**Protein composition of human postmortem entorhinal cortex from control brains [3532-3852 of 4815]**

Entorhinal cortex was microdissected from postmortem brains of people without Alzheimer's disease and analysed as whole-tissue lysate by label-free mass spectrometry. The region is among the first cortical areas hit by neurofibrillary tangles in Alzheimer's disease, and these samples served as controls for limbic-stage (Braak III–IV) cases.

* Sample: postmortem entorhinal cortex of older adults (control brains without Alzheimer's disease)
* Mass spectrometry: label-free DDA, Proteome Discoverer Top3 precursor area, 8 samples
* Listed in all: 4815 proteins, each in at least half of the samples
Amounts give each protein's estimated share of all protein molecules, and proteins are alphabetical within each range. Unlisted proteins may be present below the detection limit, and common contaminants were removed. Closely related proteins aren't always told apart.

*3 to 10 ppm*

| Gene name | Name |
| --- | --- |
| ABCB7 | Iron-sulfur clusters transporter ABCB7, mitochondrial |
| ABRACL | Costars family protein ABRACL |
| ACBD5 | Acyl-CoA-binding domain-containing protein 5 |
| ACLY | ATP-citrate synthase |
| ACSL6 | Long-chain-fatty-acid--CoA ligase 6 |
| ACY3 | N-acyl-aromatic-L-amino acid amidohydrolase (carboxylate-forming) |
| ADGRG1 | Adhesion G-protein coupled receptor G1 |
| AGO1 | Protein argonaute-1 |
| AIDA | Axin interactor, dorsalization-associated protein |
| AKR1C1 | Aldo-keto reductase family 1 member C1 |
| AKT1 | RAC-alpha serine/threonine-protein kinase |
| ANO10 | Anoctamin-10 |
| AP1S2 | AP-1 complex subunit sigma-2 |
| AP3B1 | AP-3 complex subunit beta-1 |
| ARAP1 | Arf-GAP with Rho-GAP domain, ANK repeat and PH domain-containing protein 1 |
| ARF4 | ADP-ribosylation factor 4 |
| ARF6 | ADP-ribosylation factor 6 |
| ARHGEF9 | Rho guanine nucleotide exchange factor 9 |
| ARSB | Arylsulfatase B |
| ASTN2 | Astrotactin-2 |
| ATP6AP2 | Renin receptor |
| ATRX | Transcriptional regulator ATRX |
| AZGP1 | Zinc-alpha-2-glycoprotein |
| B3GLCT | Beta-1,3-glucosyltransferase |
| BAALC | Brain and acute leukemia cytoplasmic protein |
| BAD | Bcl2-associated agonist of cell death |
| BORCS5 | BLOC-1-related complex subunit 5 |
| BRINP2 | BMP/retinoic acid-inducible neural-specific protein 2 |
| BST1 | ADP-ribosyl cyclase/cyclic ADP-ribose hydrolase 2 |
| BUD31 | Protein BUD31 homolog |
| C1orf21 | Uncharacterized protein C1orf21 |
| C4BPA | C4b-binding protein alpha chain |
| CAD | Multifunctional protein CAD |
| CASP3 | Caspase-3 |
| CAST | Calpastatin |
| CAVIN2 | Caveolae-associated protein 2 |
| CCDC9 | Coiled-coil domain-containing protein 9 |
| CCDC92 | Coiled-coil domain-containing protein 92 |
| CCM2 | Cerebral cavernous malformations 2 protein |
| CD14 | Monocyte differentiation antigen CD14 |
| CDC16 | Cell division cycle protein 16 homolog |
| CDH18 | Cadherin-18 |
| CDS1 | Phosphatidate cytidylyltransferase 1 |
| CELF1 | CUGBP Elav-like family member 1 |
| CELSR2 | Cadherin EGF LAG seven-pass G-type receptor 2 |
| CERT1 | Ceramide transfer protein |
| CHCHD7 | Coiled-coil-helix-coiled-coil-helix domain-containing protein 7 |
| CHI3L1 | Chitinase-3-like protein 1 |
| CHORDC1 | Cysteine and histidine-rich domain-containing protein 1 |
| CIAO3 | Cytosolic iron-sulfur assembly component 3 |
| CLEC16A | Protein CLEC16A |
| CLPP | ATP-dependent Clp protease proteolytic subunit, mitochondrial |
| CNK3/IPCEF1 | CNK3/IPCEF1 fusion protein |
| CNTN4 | Contactin-4 |
| COPS6 | COP9 signalosome complex subunit 6 |
| CORO2A | Coronin-2A |
| CORO6 | Coronin-6 |
| CPEB3 | Cytoplasmic polyadenylation element-binding protein 3 |
| CPM | Carboxypeptidase M |
| CPNE8 | Copine-8 |
| CPOX | Oxygen-dependent coproporphyrinogen-III oxidase, mitochondrial |
| CRHBP | Corticotropin-releasing factor-binding protein |
| CRPPA | D-ribitol-5-phosphate cytidylyltransferase |
| CSNK1D | Casein kinase I isoform delta |
| DCC | Netrin receptor DCC |
| DCPS | m7GpppX diphosphatase |
| DDX23 | Probable ATP-dependent RNA helicase DDX23 |
| DEPTOR | DEP domain-containing mTOR-interacting protein |
| DERL1 | Derlin-1 |
| DGKH | Diacylglycerol kinase eta |
| DGKI | Diacylglycerol kinase iota |
| DHRS11 | Dehydrogenase/reductase SDR family member 11 |
| DHRS4 | Dehydrogenase/reductase SDR family member 4 |
| DHX36 | ATP-dependent DNA/RNA helicase DHX36 |
| DNAJC10 | DnaJ homolog subfamily C member 10 |
| DNASE1L1 | Deoxyribonuclease-1-like 1 |
| DPM3 | Dolichol-phosphate mannosyltransferase subunit 3 |
| DPP10 | Inactive dipeptidyl peptidase 10 |
| DPY19L1 | Protein C-mannosyl-transferase DPY19L1 |
| DUSP23 | Dual specificity protein phosphatase 23 |
| EDF1 | Endothelial differentiation-related factor 1 |
| EFHD1 | EF-hand domain-containing protein D1 |
| EIF1AX | Eukaryotic translation initiation factor 1A, X-chromosomal |
| ELOVL1 | Very long chain fatty acid elongase 1 |
| ENPP4 | Bis(5'-adenosyl)-triphosphatase ENPP4 |
| ENSA | Alpha-endosulfine |
| EPB41L2 | Band 4.1-like protein 2 |
| FBXL15 | F-box/LRR-repeat protein 15 |
| FGF2 | Fibroblast growth factor 2 |
| FNBP1L | Formin-binding protein 1-like |
| FNTB | Protein farnesyltransferase subunit beta |
| FRMD5 | FERM domain-containing protein 5 |
| FRYL | Protein furry homolog-like |
| FTO | Alpha-ketoglutarate-dependent dioxygenase FTO |
| GBA1 | Lysosomal acid glucosylceramidase |
| GC | Vitamin D-binding protein |
| GCHFR | GTP cyclohydrolase 1 feedback regulatory protein |
| GFOD1 | Glucose-fructose oxidoreductase domain-containing protein 1 |
| GFPT1 | Glutamine--fructose-6-phosphate aminotransferase [isomerizing] 1 |
| GLS2 | Glutaminase liver isoform, mitochondrial |
| GNA12 | Guanine nucleotide-binding protein subunit alpha-12 |
| GNG7 | Guanine nucleotide-binding protein G(I)/G(S)/G(O) subunit gamma-7 |
| GOLGA7B | Golgin subfamily A member 7B |
| GPC5 | Glypican-5 |
| GRAMD1B | Protein Aster-B |
| GRID1 | Glutamate receptor ionotropic, delta-1 |
| GRIK3 | Glutamate receptor ionotropic, kainate 3 |
| GRM7 | Metabotropic glutamate receptor 7 |
| H2AC4 | Histone H2A type 1-B/E |
| HCN2 | Potassium/sodium hyperpolarization-activated cyclic nucleotide-gated channel 2 |
| HDDC3 | Guanosine-3',5'-bis(diphosphate) 3'-pyrophosphohydrolase MESH1 |
| HDGF | Hepatoma-derived growth factor |
| HDHD5 | Haloacid dehalogenase-like hydrolase domain-containing 5 |
| HNRNPK | Heterogeneous nuclear ribonucleoprotein K |
| HOOK1 | Protein Hook homolog 1 |
| HS1BP3 | HCLS1-binding protein 3 |
| HTR1A | 5-hydroxytryptamine receptor 1A |
| HYPK | Huntingtin-interacting protein K |
| IGF2R | Cation-independent mannose-6-phosphate receptor |
| IGKV2-30 | Immunoglobulin kappa variable 2-30 |
| IKBKG | NF-kappa-B essential modulator |
| IP6K1 | Inositol hexakisphosphate kinase 1 |
| IRS2 | Insulin receptor substrate 2 |
| ISCA2 | Iron-sulfur cluster assembly 2 homolog, mitochondrial |
| ISG15 | Ubiquitin-like protein ISG15 |
| ITIH1 | Inter-alpha-trypsin inhibitor heavy chain H1 |
| ITIH2 | Inter-alpha-trypsin inhibitor heavy chain H2 |
| ITM2B | Integral membrane protein 2B |
| JMY | Junction-mediating and -regulatory protein |
| JPH3 | Junctophilin-3 |
| KALRN | Kalirin |
| KCNA4 | Potassium voltage-gated channel subfamily A member 4 |
| KCNB1 | Potassium voltage-gated channel subfamily B member 1 |
| KCNC2 | Voltage-gated potassium channel KCNC2 |
| KCND2 | A-type voltage-gated potassium channel KCND2 |
| KCNN3 | Small conductance calcium-activated potassium channel protein 3 |
| KIAA0930 | Uncharacterized protein KIAA0930 |
| KIF21A | Kinesin-like protein KIF21A |
| LAMP5 | Lysosome-associated membrane glycoprotein 5 |
| LDHD | Probable D-lactate dehydrogenase, mitochondrial |
| LETMD1 | LETM1 domain-containing protein 1 |
| LNPEP | Leucyl-cystinyl aminopeptidase |
| LPCAT2 | Lysophosphatidylcholine acyltransferase 2 |
| LPP | Lipoma-preferred partner |
| LRFN3 | Leucine-rich repeat and fibronectin type-III domain-containing protein 3 |
| LSM12 | Protein LSM12 |
| LXN | Latexin |
| LYZ | Lysozyme C |
| MAGOHB | Protein mago nashi homolog 2 |
| MAP3K10 | Mitogen-activated protein kinase kinase kinase 10 |
| MAP7D2 | MAP7 domain-containing protein 2 |
| MBNL2 | Muscleblind-like protein 2 |
| MEMO1 | Protein MEMO1 |
| MIA3 | Transport and Golgi organization protein 1 homolog |
| MINDY1 | Ubiquitin carboxyl-terminal hydrolase MINDY-1 |
| MON1B | Vacuolar fusion protein MON1 homolog B |
| MOSPD2 | Motile sperm domain-containing protein 2 |
| MPDZ | Multiple PDZ domain protein |
| MPO | Myeloperoxidase |
| MRPL18 | Large ribosomal subunit protein uL18m |
| MRPL22 | Large ribosomal subunit protein uL22m |
| MRPL24 | Large ribosomal subunit protein uL24m |
| MRPL3 | Large ribosomal subunit protein uL3m |
| MRPL37 | Large ribosomal subunit protein mL37 |
| MRPL38 | Large ribosomal subunit protein mL38 |
| MRPL53 | Large ribosomal subunit protein mL53 |
| MRPS18A | Large ribosomal subunit protein mL66 |
| MRPS18B | Small ribosomal subunit protein mS40 |
| MRPS21 | Small ribosomal subunit protein bS21m |
| MRPS34 | Small ribosomal subunit protein mS34 |
| MTIF2 | Translation initiation factor IF-2, mitochondrial |
| MTMR7 | Phosphatidylinositol-3-phosphate phosphatase MTMR7 |
| MVK | Mevalonate kinase |
| MYO1E | Unconventional myosin-Ie |
| NAA30 | N-alpha-acetyltransferase 30 |
| NACAD | NAC-alpha domain-containing protein 1 |
| NASP | Nuclear autoantigenic sperm protein |
| NCBP1 | Nuclear cap-binding protein subunit 1 |
| NDUFAF5 | Arginine-hydroxylase NDUFAF5, mitochondrial |
| NECTIN2 | Nectin-2 |
| NEK9 | Serine/threonine-protein kinase Nek9 |
| NKIRAS1 | NF-kappa-B inhibitor-interacting Ras-like protein 1 |
| NLGN4X | Neuroligin-4, X-linked |
| NOP58 | Nucleolar protein 58 |
| NTNG2 | Netrin-G2 |
| NUAK1 | NUAK family SNF1-like kinase 1 |
| NUDCD1 | NudC domain-containing protein 1 |
| NUP155 | Nuclear pore complex protein Nup155 |
| NUP62 | Nuclear pore glycoprotein p62 |
| NUP85 | Nuclear pore complex protein Nup85 |
| OLFM3 | Noelin-3 |
| ORM2 | Alpha-1-acid glycoprotein 2 |
| OSBPL10 | Oxysterol-binding protein-related protein 10 |
| OTUD7B | OTU domain-containing protein 7B |
| P2RY12 | P2Y purinoceptor 12 |
| PAK5 | Serine/threonine-protein kinase PAK 5 |
| PALLD | Palladin |
| PAXX | Protein PAXX |
| PBDC1 | Protein PBDC1 |
| PCDH17 | Protocadherin-17 |
| PCDH19 | Protocadherin-19 |
| PCM1 | Pericentriolar material 1 protein |
| PDE1A | Dual specificity calcium/calmodulin-dependent 3',5'-cyclic nucleotide phosphodiesterase 1A |
| PDE4D | 3',5'-cyclic-AMP phosphodiesterase 4D |
| PDLIM3 | PDZ and LIM domain protein 3 |
| PGAP1 | GPI inositol-deacylase |
| PHACTR3 | Phosphatase and actin regulator 3 |
| PHKA1 | Phosphorylase b kinase regulatory subunit alpha, skeletal muscle isoform |
| PHKG2 | Phosphorylase b kinase gamma catalytic chain, liver/testis isoform |
| PI4KB | Phosphatidylinositol 4-kinase beta |
| PIGS | GPI-anchor transamidase component PIGS |
| PIN4 | Peptidyl-prolyl cis-trans isomerase NIMA-interacting 4 |
| PLG | Plasminogen |
| PNMA1 | Paraneoplastic antigen Ma1 |
| POLR2E | DNA-directed RNA polymerases I, II, and III subunit RPABC1 |
| POLR2H | DNA-directed RNA polymerases I, II, and III subunit RPABC3 |
| PORCN | Protein-serine O-palmitoleoyltransferase porcupine |
| POTEI | POTE ankyrin domain family member I |
| PPIP5K1 | Inositol hexakisphosphate and diphosphoinositol-pentakisphosphate kinase 1 |
| PPP1R16B | Protein phosphatase 1 regulatory inhibitor subunit 16B |
| PPP1R3F | Protein phosphatase 1 regulatory subunit 3F |
| PPP2R5A | Serine/threonine-protein phosphatase 2A 56 kDa regulatory subunit alpha isoform |
| PPP6R1 | Serine/threonine-protein phosphatase 6 regulatory subunit 1 |
| PQBP1 | Polyglutamine-binding protein 1 |
| PSEN1 | Presenilin-1 |
| PSMB8 | Proteasome subunit beta type-8 |
| PTDSS2 | Phosphatidylserine synthase 2 |
| PTPN2 | Tyrosine-protein phosphatase non-receptor type 2 |
| RAB22A | Ras-related protein Rab-22A |
| RAB3IP | Rab-3A-interacting protein |
| RANBP3 | Ran-binding protein 3 |
| RAPGEF1 | Rap guanine nucleotide exchange factor 1 |
| RASGRP2 | RAS guanyl-releasing protein 2 |
| RB1CC1 | RB1-inducible coiled-coil protein 1 |
| RBKS | Ribokinase |
| RBP7 | Retinoid-binding protein 7 |
| RENBP | N-acylglucosamine 2-epimerase |
| REXO2 | Oligoribonuclease, mitochondrial |
| RFFL | E3 ubiquitin-protein ligase rififylin |
| RIMS1 | Regulating synaptic membrane exocytosis protein 1 |
| RIMS3 | Regulating synaptic membrane exocytosis protein 3 |
| RING1 | E3 ubiquitin-protein ligase RING1 |
| RNF185 | E3 ubiquitin-protein ligase RNF185 |
| RNF40 | E3 ubiquitin-protein ligase BRE1B |
| RP2 | Protein XRP2 |
| RPS6KA3 | Ribosomal protein S6 kinase alpha-3 |
| RRAGC | Ras-related GTP-binding protein C |
| RUFY2 | RUN and FYVE domain-containing protein 2 |
| S1PR5 | Sphingosine 1-phosphate receptor 5 |
| SAT2 | Thialysine N-epsilon-acetyltransferase |
| SCN1A | Sodium channel protein type 1 subunit alpha |
| SCYL2 | SCY1-like protein 2 |
| SDC2 | Syndecan-2 |
| SDC4 | Syndecan-4 |
| SDK2 | Protein sidekick-2 |
| SEC11A | Signal peptidase complex catalytic subunit SEC11A |
| SELENOT | Thioredoxin reductase-like selenoprotein T |
| SEMA7A | Semaphorin-7A |
| SERBP1 | SERPINE1 mRNA-binding protein 1 |
| SERPING1 | Plasma protease C1 inhibitor |
| SF3A2 | Splicing factor 3A subunit 2 |
| SGPL1 | Sphingosine-1-phosphate lyase 1 |
| SGPP1 | Sphingosine-1-phosphate phosphatase 1 |
| SHOC2 | Leucine-rich repeat protein SHOC-2 |
| SLC25A14 | Brain mitochondrial carrier protein 1 |
| SLC25A26 | Mitochondrial S-adenosylmethionine carrier protein |
| SLC25A36 | Solute carrier family 25 member 36 |
| SOS1 | Son of sevenless homolog 1 |
| SPATS2L | SPATS2-like protein |
| SPHK2 | Sphingosine kinase 2 |
| SRGAP1 | SLIT-ROBO Rho GTPase-activating protein 1 |
| SRP14 | Signal recognition particle 14 kDa protein |
| SRP72 | Signal recognition particle subunit SRP72 |
| STAT6 | Signal transducer and activator of transcription 6 |
| STIM2 | Stromal interaction molecule 2 |
| STON2 | Stonin-2 |
| SUMF2 | Inactive C-alpha-formylglycine-generating enzyme 2 |
| SUMO1 | Small ubiquitin-related modifier 1 |
| TAX1BP1 | Tax1-binding protein 1 |
| TBC1D10A | TBC1 domain family member 10A |
| TBC1D5 | TBC1 domain family member 5 |
| TBC1D7 | TBC1 domain family member 7 |
| TDRKH | Tudor and KH domain-containing protein |
| TENM2 | Teneurin-2 |
| THSD7A | Thrombospondin type-1 domain-containing protein 7A |
| TIAM1 | Rho guanine nucleotide exchange factor TIAM1 |
| TIMP2 | Metalloproteinase inhibitor 2 |
| TMEM120A | Transmembrane protein 120A |
| TMEM192 | Transmembrane protein 192 |
| TMEM41B | Transmembrane protein 41B |
| TMEM97 | Sigma intracellular receptor 2 |
| TMPO | Lamina-associated polypeptide 2, isoforms beta/gamma |
| TMUB1 | Transmembrane and ubiquitin-like domain-containing protein 1 |
| TNS3 | Tensin-3 |
| TOP1 | DNA topoisomerase 1 |
| TP53BP2 | Apoptosis-stimulating of p53 protein 2 |
| TRIM25 | E3 ubiquitin/ISG15 ligase TRIM25 |
| TRIM47 | E3 ubiquitin-protein ligase TRIM47 |
| TUBG1 | Tubulin gamma-1 chain |
| TXLNA | Alpha-taxilin |
| UBAC1 | Ubiquitin-associated domain-containing protein 1 |
| UBE3B | Ubiquitin-protein ligase E3B |
| UBTF | Nucleolar transcription factor 1 |
| UGT8 | 2-hydroxyacylsphingosine 1-beta-galactosyltransferase |
| USE1 | Vesicle transport protein USE1 |
| VKORC1 | Vitamin K epoxide reductase complex subunit 1 |
| VPS25 | Vacuolar protein-sorting-associated protein 25 |
| VPS35L | VPS35 endosomal protein-sorting factor-like |
| VPS36 | Vacuolar protein-sorting-associated protein 36 |
| WDR11 | WD repeat-containing protein 11 |
| WDR20 | WD repeat-containing protein 20 |
| WDR81 | WD repeat-containing protein 81 |
| YIF1B | Protein YIF1B |
| YJEFN3 | YjeF N-terminal domain-containing protein 3 |
| YTHDF2 | YTH domain-containing family protein 2 |
| YY1 | Transcriptional repressor protein YY1 |
| ZER1 | Protein zer-1 homolog |
| ZFAND2B | AN1-type zinc finger protein 2B |
| ZFPL1 | Zinc finger protein-like 1 |
| ZMAT2 | Zinc finger matrin-type protein 2 |
| ZNRD2 | Protein ZNRD2 |